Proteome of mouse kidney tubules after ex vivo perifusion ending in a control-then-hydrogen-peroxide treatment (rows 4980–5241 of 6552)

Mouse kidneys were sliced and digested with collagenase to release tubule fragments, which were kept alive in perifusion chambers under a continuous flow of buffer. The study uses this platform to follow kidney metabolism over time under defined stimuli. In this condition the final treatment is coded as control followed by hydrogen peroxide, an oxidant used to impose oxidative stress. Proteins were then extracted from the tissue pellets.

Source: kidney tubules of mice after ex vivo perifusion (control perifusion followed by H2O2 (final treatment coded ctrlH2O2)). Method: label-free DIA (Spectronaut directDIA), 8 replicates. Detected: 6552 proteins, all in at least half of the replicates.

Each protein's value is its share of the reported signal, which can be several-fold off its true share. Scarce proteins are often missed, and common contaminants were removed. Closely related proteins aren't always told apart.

Adnp – Activity-dependent neuroprotector homeobox protein	5 ppm
Ss18 – Protein SSXT	5 ppm, found in 5 of 8
Cdc123 – Translation initiation factor eIF2 assembly protein	5 ppm, found in 7 of 8
Rhod – Rho-related GTP-binding protein RhoD	5 ppm
Ero1b – ERO1-like protein beta	5 ppm
Eif4ebp2 – Eukaryotic translation initiation factor 4E-binding protein 2	5 ppm
Sowahc – Ankyrin repeat domain-containing protein SOWAHC	5 ppm, found in 5 of 8
Ints7 – Integrator complex subunit 7	5 ppm
Fabp5 – Fatty acid-binding protein 5	4.9 ppm, found in 7 of 8
Nrbp1 – Nuclear receptor-binding protein	4.9 ppm
Uxs1 – UDP-glucuronic acid decarboxylase 1	4.9 ppm
Pdcd5 – Programmed cell death protein 5	4.9 ppm
Rcor1 – REST corepressor 1	4.9 ppm
Smurf2 – E3 ubiquitin-protein ligase SMURF2	4.9 ppm, found in 6 of 8
Misp – Mitotic interactor and substrate of PLK1	4.9 ppm
Golph3l – Golgi phosphoprotein 3-like	4.9 ppm
Pde4dip – Myomegalin	4.9 ppm
Rspry1 – RING finger and SPRY domain-containing protein 1	4.9 ppm
Upf2 – Regulator of nonsense transcripts 2	4.9 ppm
Psmd10 – 26S proteasome non-ATPase regulatory subunit 10	4.9 ppm
Fam114a2 – Protein FAM114A2	4.9 ppm
Wrnip1 – ATPase WRNIP1	4.9 ppm
Ap4m1 – AP-4 complex subunit mu-1	4.9 ppm, found in 6 of 8
Plpp6 – Polyisoprenoid diphosphate/phosphate phosphohydrolase PLPP6	4.9 ppm
Fam8a1 – Family with sequence similarity 8, member A1	4.9 ppm
Eny2 – Transcription and mRNA export factor ENY2	4.9 ppm, found in 5 of 8
Pibf1 – Progesterone immunomodulatory binding factor 1	4.9 ppm, found in 5 of 8
Kctd21 – BTB/POZ domain-containing protein KCTD21	4.9 ppm, found in 6 of 8
Cops7b – COP9 signalosome complex subunit 7b	4.9 ppm
Golga3 – Golgin subfamily A member 3	4.9 ppm
Ppie – Peptidyl-prolyl cis-trans isomerase E	4.9 ppm
Dnajc10 – DnaJ homolog subfamily C member 10	4.9 ppm, found in 7 of 8
Xylt1 – Xylosyltransferase 1	4.9 ppm, found in 7 of 8
Phkb – Phosphorylase b kinase regulatory subunit beta	4.9 ppm
Igkv6-32 – Immunoglobulin kappa variable 6-32	4.9 ppm, found in 4 of 8
Impact – Protein IMPACT	4.9 ppm, found in 7 of 8
Thnsl1 – Threonine synthase-like 1	4.8 ppm
Trip11 – Thyroid hormone receptor interactor 11	4.8 ppm
Fip1l1 – Pre-mRNA 3'-end-processing factor FIP1	4.8 ppm
Rab11fip4 – Rab11 family-interacting protein 4	4.8 ppm, found in 7 of 8
Kng2 – HMW kininogen-II	4.8 ppm, found in 5 of 8
Gucy1b1 – Guanylate cyclase soluble subunit beta-1	4.8 ppm
Cobl – Protein cordon-bleu	4.8 ppm
Eif2ak2 – Interferon-induced, double-stranded RNA-activated protein kinase	4.8 ppm
Samd4b – Protein Smaug homolog 2	4.8 ppm
Rhpn1 – Rhophilin-1	4.8 ppm
Slc22a7 – Solute carrier family 22 member 7	4.8 ppm, found in 7 of 8
Basp1 – Brain acid soluble protein 1	4.8 ppm
Ddx20 – Probable ATP-dependent RNA helicase DDX20	4.8 ppm
P2rx4 – P2X purinoceptor 4	4.8 ppm, found in 7 of 8
Dbr1 – Lariat debranching enzyme	4.8 ppm
Phf10 – PHD finger protein 10	4.8 ppm
Usp16 – Ubiquitin carboxyl-terminal hydrolase 16	4.8 ppm
Kri1 – Protein KRI1 homolog	4.8 ppm, found in 7 of 8
Atg4b – Cysteine protease ATG4B	4.8 ppm, found in 7 of 8
Lrrfip1 – Leucine-rich repeat flightless-interacting protein 1	4.8 ppm
BC034090 – cDNA sequence BC034090	4.8 ppm
Eloa – Elongin-A	4.8 ppm
Slc25a26 – Mitochondrial S-adenosylmethionine carrier protein	4.8 ppm, found in 6 of 8
Cstf2t – Cleavage stimulation factor subunit 2 tau variant	4.8 ppm
Pkp3 – Plakophilin-3	4.8 ppm
Tmem63a – Mechanosensitive cation channel TMEM63A	4.8 ppm
Pacs1 – Phosphofurin acidic cluster sorting protein 1	4.8 ppm
Fto – Alpha-ketoglutarate-dependent dioxygenase FTO	4.7 ppm
Uchl1 – Ubiquitin carboxyl-terminal hydrolase isozyme L1	4.7 ppm, found in 7 of 8
Ubr1 – E3 ubiquitin-protein ligase UBR1	4.7 ppm
Alkbh7 – Alpha-ketoglutarate-dependent dioxygenase alkB homolog 7, mitochondrial	4.7 ppm, found in 7 of 8
Tanc1 – Protein TANC1	4.7 ppm
Acacb – Acetyl-CoA carboxylase 2	4.7 ppm
Adam9 – Disintegrin and metalloproteinase domain-containing protein 9	4.7 ppm
Pcmtd2 – Protein-L-isoaspartate O-methyltransferase domain-containing protein 2	4.7 ppm
Frmd4b – FERM domain-containing protein 4B	4.7 ppm, found in 6 of 8
Ctdspl2 – CTD small phosphatase-like protein 2	4.7 ppm, found in 7 of 8
Pomt1 – Protein O-mannosyl-transferase 1	4.7 ppm, found in 7 of 8
Ppfibp2 – Liprin-beta-2	4.7 ppm
Commd6 – COMM domain-containing protein 6	4.7 ppm, found in 7 of 8
Sv2a – Synaptic vesicle glycoprotein 2A	4.7 ppm
Klhdc10 – Kelch domain-containing protein 10	4.7 ppm, found in 7 of 8
Cst6 – Cystatin E/M	4.7 ppm
Prr5 – Proline-rich protein 5	4.7 ppm
Acbd6 – Acyl-CoA-binding domain-containing protein 6	4.7 ppm
Grcc10 – Protein C10	4.7 ppm
Dgkd – Diacylglycerol kinase delta	4.7 ppm
Cnbp – CCHC-type zinc finger nucleic acid binding protein	4.7 ppm
D17h6s53e – Uncharacterized protein C6orf47 homolog	4.7 ppm, found in 5 of 8
Ranbp10 – Ran-binding protein 10	4.6 ppm
Tarbp1 – tRNA (guanosine(18)-2'-O)-methyltransferase TARBP1	4.6 ppm, found in 6 of 8
Gtf2ird1 – General transcription factor II-I repeat domain-containing protein 1	4.6 ppm, found in 5 of 8
Znrf2 – E3 ubiquitin-protein ligase ZNRF2	4.6 ppm, found in 7 of 8
H2-Q10 – H-2 class I histocompatibility antigen, Q10 alpha chain	4.6 ppm, found in 7 of 8
Ngdn – Neuroguidin	4.6 ppm
Gprin3 – G protein-regulated inducer of neurite outgrowth 3	4.6 ppm
Stx16 – Syntaxin-16	4.6 ppm, found in 7 of 8
Rpia – Ribose-5-phosphate isomerase	4.6 ppm
Oard1 – ADP-ribose glycohydrolase OARD1	4.6 ppm
Aasdhppt – L-aminoadipate-semialdehyde dehydrogenase-phosphopantetheinyl transferase	4.6 ppm, found in 7 of 8
Ampd2 – AMP deaminase 2	4.6 ppm, found in 7 of 8
Npnt – Nephronectin	4.6 ppm
Pacc1 – Proton-activated chloride channel	4.6 ppm
Ttc21b – Tetratricopeptide repeat protein 21B	4.6 ppm, found in 7 of 8
Adpgk – ADP-dependent glucokinase	4.6 ppm
Nfxl1 – Nuclear transcription factor, X-box binding-like 1	4.6 ppm
Wwc2 – Protein WWC2	4.6 ppm
Rb1cc1 – RB1-inducible coiled-coil protein 1	4.6 ppm
Evc2 – Limbin	4.6 ppm, found in 7 of 8
Cog7 – Conserved oligomeric Golgi complex subunit 7	4.6 ppm
Mtg2 – Mitochondrial ribosome associated GTPase 2	4.6 ppm
Smarcd3 – SWI/SNF-related matrix-associated actin-dependent regulator of chromatin subfamily D member 3	4.6 ppm, found in 7 of 8
Lgalsl – Galectin-related protein	4.6 ppm, found in 6 of 8
Ube2b – Ubiquitin-conjugating enzyme E2 B	4.6 ppm
Nol3 – Nucleolar protein 3	4.6 ppm
Tyk2 – Non-receptor tyrosine-protein kinase TYK2	4.6 ppm, found in 7 of 8
Ubap1 – Ubiquitin-associated protein 1	4.6 ppm, found in 7 of 8
Rtkn – Rhotekin	4.5 ppm
Heatr3 – HEAT repeat-containing protein 3	4.5 ppm
Ralbp1 – RalA-binding protein 1	4.5 ppm
Arl6ip6 – ADP-ribosylation factor-like protein 6-interacting protein 6	4.5 ppm, found in 7 of 8
Srcin1 – SRC kinase signaling inhibitor 1	4.5 ppm
Clip4 – CAP-Gly domain-containing linker protein 4	4.5 ppm
Akap10 – A-kinase anchor protein 10, mitochondrial	4.5 ppm
Zdhhc6 – Palmitoyltransferase ZDHHC6	4.5 ppm
Shroom2 – Protein Shroom2	4.5 ppm
Itfg2 – KICSTOR complex protein ITFG2	4.5 ppm, found in 6 of 8
Vldlr – Very low-density lipoprotein receptor	4.5 ppm
Exosc3 – Exosome complex component RRP40	4.5 ppm, found in 7 of 8
Xrn1 – 5'-3' exoribonuclease 1	4.5 ppm
Toe1 – Target of EGR1 protein 1	4.5 ppm
Nf1 – Neurofibromin	4.5 ppm
Eif4e2 – Eukaryotic translation initiation factor 4E type 2	4.5 ppm
Blzf1 – Golgin-45	4.5 ppm
Kif16b – Kinesin-like protein KIF16B	4.5 ppm
Nap1l1 – Nucleosome assembly protein 1-like 1	4.5 ppm, found in 7 of 8
Bltp3b – Bridge-like lipid transfer protein family member 3B	4.5 ppm
Cabin1 – Calcineurin binding protein 1	4.5 ppm, found in 6 of 8
Cdadc1 – Cytidine and dCMP deaminase domain-containing protein 1	4.4 ppm, found in 7 of 8
Mtmr10 – Myotubularin-related protein 10	4.4 ppm, found in 7 of 8
Plod1 – Procollagen-lysine,2-oxoglutarate 5-dioxygenase 1	4.4 ppm, found in 5 of 8
Mfsd1 – Lysosomal dipeptide transporter MFSD1	4.4 ppm, found in 6 of 8
Smtn – Smoothelin	4.4 ppm
Cmip – C-Maf-inducing protein	4.4 ppm
Mcm3ap – Germinal-center associated nuclear protein	4.4 ppm, found in 7 of 8
Irf2bp1 – Interferon regulatory factor 2-binding protein 1	4.4 ppm
Cdc26 – Anaphase-promoting complex subunit CDC26	4.4 ppm, found in 4 of 8
Stradb – STE20-related kinase adapter protein beta	4.4 ppm
2310009B15Rik – RIKEN cDNA 2310009B15 gene	4.4 ppm, found in 6 of 8
Srsf11 – Serine and arginine-rich splicing factor 11	4.4 ppm, found in 7 of 8
Tecpr1 – Tectonin beta-propeller repeat-containing protein 1	4.4 ppm
Brd9 – Bromodomain-containing protein 9	4.4 ppm
Smarcd1 – SWI/SNF-related matrix-associated actin-dependent regulator of chromatin subfamily D member 1	4.4 ppm
Taok1 – Serine/threonine-protein kinase TAO1	4.4 ppm
Utp11 – Probable U3 small nucleolar RNA-associated protein 11	4.4 ppm
Dgat1 – Diacylglycerol O-acyltransferase 1	4.4 ppm
Ddx27 – Probable ATP-dependent RNA helicase DDX27	4.4 ppm
Aoc3 – Amine oxidase [copper-containing] 3	4.4 ppm
Ppil2 – RING-type E3 ubiquitin-protein ligase PPIL2	4.4 ppm
Rbck1 – RanBP-type and C3HC4-type zinc finger-containing protein 1	4.4 ppm
Ift122 – Intraflagellar transport protein 122 homolog	4.4 ppm
Plekhg5 – Pleckstrin homology domain-containing family G member 5	4.4 ppm
Ccnt2 – Cyclin-T2	4.4 ppm
Caskin2 – Caskin-2	4.4 ppm
Cnksr3 – Connector enhancer of kinase suppressor of ras 3	4.4 ppm
Nbea – Neurobeachin	4.3 ppm
Asdurf – Asnsd1 upstream reading frame	4.3 ppm
Xrcc1 – DNA repair protein XRCC1	4.3 ppm
Gpatch8 – G patch domain-containing protein 8	4.3 ppm
Wdr44 – WD repeat-containing protein 44	4.3 ppm
Slc13a2 – Solute carrier family 13 member 2	4.3 ppm
Bnip2 – BCL2/adenovirus E1B 19 kDa protein-interacting protein 2	4.3 ppm, found in 6 of 8
Smg8 – Nonsense-mediated mRNA decay factor SMG8	4.3 ppm
Rprd2 – Regulation of nuclear pre-mRNA domain-containing protein 2	4.3 ppm
Srfbp1 – Serum response factor-binding protein 1	4.3 ppm
Fbh1 – F-box DNA helicase 1	4.3 ppm, found in 5 of 8
Tmem59 – Transmembrane protein 59	4.3 ppm
Slc44a3 – Choline transporter-like protein 3	4.3 ppm, found in 7 of 8
Kbtbd11 – Kelch repeat and BTB domain-containing protein 11	4.3 ppm
Raf1 – RAF proto-oncogene serine/threonine-protein kinase	4.3 ppm, found in 7 of 8
Paqr5 – Membrane progestin receptor gamma	4.3 ppm, found in 7 of 8
Ints1 – Integrator complex subunit 1	4.3 ppm
Nmt2 – Glycylpeptide N-tetradecanoyltransferase 2	4.3 ppm, found in 6 of 8
Armt1 – Damage-control phosphatase ARMT1	4.3 ppm
Exd2 – Exonuclease 3'-5' domain-containing protein 2	4.3 ppm, found in 7 of 8
Setd1a – Histone-lysine N-methyltransferase SETD1A	4.3 ppm
Ash2l – Set1/Ash2 histone methyltransferase complex subunit ASH2	4.3 ppm
Slc7a5 – Large neutral amino acids transporter small subunit 1	4.3 ppm, found in 5 of 8
Prmt3 – Protein arginine N-methyltransferase 3	4.3 ppm
Sts – Steryl-sulfatase	4.3 ppm, found in 7 of 8
Pex2 – Peroxisome biogenesis factor 2	4.3 ppm, found in 5 of 8
Xpc – DNA repair protein complementing XP-C cells homolog	4.2 ppm
Ralgapa1 – Ral GTPase-activating protein subunit alpha-1	4.2 ppm
Map3k1 – Mitogen-activated protein kinase kinase kinase 1	4.2 ppm, found in 7 of 8
Cdc42ep4 – Cdc42 effector protein 4	4.2 ppm
Gjb1 – Gap junction beta-1 protein	4.2 ppm, found in 7 of 8
Evc – EvC complex member EVC	4.2 ppm
Arhgef17 – Rho guanine nucleotide exchange factor 17	4.2 ppm
Mturn – Maturin	4.2 ppm, found in 6 of 8
Ttyh2 – Protein tweety homolog 2	4.2 ppm
L1cam – Neural cell adhesion molecule L1	4.2 ppm, found in 7 of 8
Sbno1 – Protein strawberry notch homolog 1	4.2 ppm
Bcl2l2 – Bcl-2-like protein 2	4.2 ppm, found in 7 of 8
Dph7 – Diphthine methyltransferase	4.2 ppm
Msh2 – DNA mismatch repair protein Msh2	4.2 ppm
Tubgcp2 – Gamma-tubulin complex component 2	4.2 ppm
Kirrel1 – Kin of IRRE-like protein 1	4.2 ppm
Rpap3 – RNA polymerase II-associated protein 3	4.2 ppm
Sap30bp – SAP30-binding protein	4.2 ppm
Stambp – STAM-binding protein	4.2 ppm, found in 7 of 8
Hps5 – BLOC-2 complex member HPS5	4.2 ppm
Ptpro – Receptor-type tyrosine-protein phosphatase O	4.1 ppm, found in 7 of 8
Eri3 – ERI1 exoribonuclease 3	4.1 ppm, found in 7 of 8
Wdr36 – WD repeat domain 36	4.1 ppm
Mbd2 – Methyl-CpG-binding domain protein 2	4.1 ppm
Eif3m – Eukaryotic translation initiation factor 3 subunit M	4.1 ppm, found in 7 of 8
Svil – Supervillin	4.1 ppm
Ipo11 – Importin-11	4.1 ppm
Errfi1 – ERBB receptor feedback inhibitor 1	4.1 ppm
Trmt2a – tRNA (uracil-5-)-methyltransferase homolog A	4.1 ppm
Map3k15 – Mitogen-activated protein kinase kinase kinase 15	4.1 ppm
Nipbl – Nipped-B-like protein	4.1 ppm
Atg2a – Autophagy-related protein 2 homolog A	4.1 ppm
Eed – Polycomb protein EED	4.1 ppm, found in 7 of 8
Aplp2 – Amyloid beta precursor like protein 2	4.1 ppm, found in 7 of 8
Dipk1a – Divergent protein kinase domain 1A	4.1 ppm, found in 7 of 8
Kng1 – Kininogen-1	4.1 ppm, found in 6 of 8
Fbxo38 – F-box only protein 38	4.1 ppm, found in 6 of 8
Nudt16 – U8 snoRNA-decapping enzyme	4.1 ppm
Terf2ip – Telomeric repeat-binding factor 2-interacting protein 1	4.1 ppm, found in 7 of 8
Syf2 – Pre-mRNA-splicing factor SYF2	4.1 ppm
Ptpn9 – Tyrosine-protein phosphatase non-receptor type 9	4.1 ppm
Dync2h1 – Cytoplasmic dynein 2 heavy chain 1	4.1 ppm
Sntb1 – Beta-1-syntrophin	4.1 ppm, found in 7 of 8
Inppl1 – Phosphatidylinositol 3,4,5-trisphosphate 5-phosphatase 2	4.1 ppm
Cyp24a1 – 1,25-dihydroxyvitamin D(3) 24-hydroxylase, mitochondrial	4.1 ppm
Ctdp1 – RNA polymerase II subunit A C-terminal domain phosphatase	4.1 ppm
S100a16 – Protein S100-A16	4.1 ppm, found in 7 of 8
Ftsj3 – pre-rRNA 2'-O-ribose RNA methyltransferase FTSJ3	4.1 ppm
Mlst8 – Target of rapamycin complex subunit LST8	4.1 ppm
Rnf126 – E3 ubiquitin-protein ligase RNF126	4.1 ppm, found in 5 of 8
Hectd4 – HECT domain E3 ubiquitin protein ligase 4	4.1 ppm
Gnl3l – Guanine nucleotide-binding protein-like 3-like protein	4.1 ppm
Rbm19 – Probable RNA-binding protein 19	4.1 ppm
Ddx54 – ATP-dependent RNA helicase DDX54	4.1 ppm, found in 7 of 8
Cdk6 – Cyclin-dependent kinase 6	4 ppm
Nrp1 – Neuropilin-1	4 ppm
Col15a1 – Collagen alpha-1(XV) chain	4 ppm, found in 6 of 8
Pus7 – Pseudouridylate synthase 7 homolog	4 ppm, found in 7 of 8
Nifk – MKI67 FHA domain-interacting nucleolar phosphoprotein	4 ppm, found in 7 of 8
Ghr – Growth hormone receptor	4 ppm, found in 7 of 8
Ripor1 – Rho family-interacting cell polarization regulator 1	4 ppm
Znf598 – E3 ubiquitin-protein ligase ZNF598	4 ppm
Pcyox1l – Prenylcysteine oxidase 1-like	4 ppm
Ep300 – Histone acetyltransferase p300	4 ppm
Man1a2 – Mannosyl-oligosaccharide 1,2-alpha-mannosidase IB	4 ppm
Mrpl33 – Large ribosomal subunit protein bL33m	4 ppm, found in 7 of 8
Sp1 – Transcription factor Sp1	4 ppm
Rnf220 – E3 ubiquitin-protein ligase Rnf220	4 ppm, found in 6 of 8
Dennd5b – DENN domain-containing protein 5B	4 ppm, found in 5 of 8
Daglb – Diacylglycerol lipase-beta	4 ppm, found in 7 of 8
Nudcd1 – NudC domain-containing protein 1	4 ppm
Adgrl2 – Adhesion G protein-coupled receptor L2	4 ppm
Zc3hc1 – Zinc finger C3HC-type protein 1	4 ppm
Dtx3l – E3 ubiquitin-protein ligase DTX3L	4 ppm
Bcas2 – Pre-mRNA-splicing factor SPF27	4 ppm, found in 7 of 8